Title: Equus caballus Dihydropyrimidinase-related protein 2 (DPYSL2)

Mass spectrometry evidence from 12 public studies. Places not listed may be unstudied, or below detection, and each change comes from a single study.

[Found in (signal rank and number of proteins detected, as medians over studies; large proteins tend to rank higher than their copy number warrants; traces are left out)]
* myofibroblasts | #46 of 3200 (1 study)
* right atrium | #51 of 3900 (2 studies, 36 to 66)
* left atrium | #46 of 3100 (3 studies, 38 to 120)
* superficial digital flexor tendon | #140 of 4600 (1 study)
* right ventricle | #140 of 4600 (1 study)
* deep digital flexor tendon | #140 of 3900 (1 study)
* common digital extensor tendon | #140 of 3800 (1 study)
* synovial fluid | #62 of 670 (1 study)
* dental pulp | #90 of 880 (1 study)
* left ventricle | #190 of 3600 (2 studies, 120 to 250)
* articular cartilage | #200 of 3000 (1 study)
* uterine fluid | #80 of 360 (1 study)
* endometrium | #260 of 2000 (1 study)

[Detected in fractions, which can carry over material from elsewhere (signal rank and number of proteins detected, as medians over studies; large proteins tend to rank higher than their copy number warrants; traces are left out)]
* superficial digital flexor tendon, interfascicular matrix | #50 of 370 (1 study)
* endometrial mesenchymal stem cells, culture medium | #59 of 230 (1 study)
* synovial fluid, depleted of abundant proteins | #67 of 280 (1 study)
* superficial digital flexor tendon, fascicles | #64 of 230 (1 study)